**Pex14 (Peroxisomal membrane protein PEX14), Drosophila melanogaster**

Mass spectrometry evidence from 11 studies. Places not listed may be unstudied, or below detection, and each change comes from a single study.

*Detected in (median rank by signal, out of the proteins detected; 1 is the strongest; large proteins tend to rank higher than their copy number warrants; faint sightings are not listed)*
• S2R+ cells: rank 1400 of 4200 (1 study)
• larva: rank 1700 of 5100 (2 studies, 850 to 2600)
• prepupa: rank 2000 of 6900 (1 study)
• flight muscle: rank 1300 of 2200 (1 study)
• midgut: rank 1600 of 2400 (1 study)
• testis: rank 2900 of 5700 (1 study)
• head: rank 3000 of 5800 (2 studies, 2600 to 3300)

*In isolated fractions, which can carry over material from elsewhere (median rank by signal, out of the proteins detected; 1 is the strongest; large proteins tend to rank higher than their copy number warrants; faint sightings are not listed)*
• S2 cells, lipid droplets: rank 210 of 4100 (1 study)
• Kc167 cells, nucleus: rank 370 of 3600 (1 study)
• L2-4 cells, final pellet: rank 500 of 3300 (1 study)
• L2-4 cells, soluble nuclear extract: rank 1100 of 3800 (1 study)

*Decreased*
• Drosophila S2R+ cells | Fl(2)d knockdown vs lacZ control knockdown | 1.6× (n=4)